== Aspa (Aspartoacylase), Rattus norvegicus ==

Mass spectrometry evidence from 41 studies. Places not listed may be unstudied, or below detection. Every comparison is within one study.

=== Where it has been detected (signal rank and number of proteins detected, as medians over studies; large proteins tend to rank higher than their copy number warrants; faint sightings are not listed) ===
trigeminal ganglion: no. 480 of 4800 (1 study)
kidney: no. 530 of 4000 (6 studies, 340 to 830)
spinal cord: no. 740 of 5500 (4 studies, 440 to 1300)
urine: no. 450 of 1900 (1 study)
kidney tubules: no. 860 of 5900 (1 study)
cochlea: no. 590 of 2000 (1 study)
NR8383 cells: no. 1000 of 6000 (1 study)
oligodendrocyte precursor cells: no. 1200 of 3400 (1 study)
medial prefrontal cortex: no. 1600 of 4500 (1 study)
brain: no. 1300 of 3100 (8 studies, middle half 1000 to 1400)
NR8383 macrophages: no. 900 of 1300 (1 study)
submandibular gland: no. 1700 of 4700 (1 study)
nucleus accumbens: no. 2100 of 5900 (2 studies, 1700 to 2400)
spleen: no. 1400 of 2600 (1 study)
spinal dorsal horn: no. 1200 of 1700 (1 study)
neocortex: no. 1700 of 3300 (1 study)
frontal cortex: no. 2300 of 5800 (2 studies, 1300 to 3200)
cerebral cortex: no. 1900 of 3900 (1 study)
liver: no. 1600 of 2600 (3 studies, 1400 to 2700)
cerebellar white matter: no. 2200 of 4900 (1 study)
glomerulus: no. 2500 of 6200 (1 study)
lateral septum: no. 2100 of 3800 (1 study)
hippocampus: no. 2400 of 4800 (7 studies, 1000 to 3000)
lung: no. 2500 of 5100 (3 studies, 1700 to 3100)
medial amygdala: no. 3100 of 4500 (1 study)
neurointermediate lobe of pituitary: no. 4500 of 7400 (2 studies, 3700 to 5200)

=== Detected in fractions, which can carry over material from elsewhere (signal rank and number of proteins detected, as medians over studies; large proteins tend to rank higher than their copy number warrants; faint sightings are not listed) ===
juxtamedullary renal cortex, depleted of abundant proteins: no. 160 of 1500 (1 study)
outer renal cortex, depleted of abundant proteins: no. 180 of 1500 (1 study)

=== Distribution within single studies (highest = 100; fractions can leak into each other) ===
kidney 100, brain 21, spleen 8, liver 7, down to testis 2
kidney 100, skeletal muscle 13, lung 8, testis 4

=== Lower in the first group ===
hippocampus of 8.5-month-old male rats; NHE6 knockout vs wild type: 1.5x (n=7)

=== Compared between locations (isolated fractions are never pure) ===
Rattus norvegicus; kidney vs lung: 19x higher (n=8, technical repeats)
Rattus norvegicus; kidney vs liver: 3.3x higher (n=3)
Rattus norvegicus; tubules vs glomeruli, after ex vivo perifusion: 7.9x higher (n=3)
Rattus norvegicus; liver vs brain: 3.2x lower (n=8, technical repeats)
Rattus norvegicus; lung vs kidney: 13x lower (n=4)
Rattus norvegicus; leg muscle vs kidney: 7x lower (n=4)
Rattus norvegicus; testis vs kidney: 27x lower (n=4)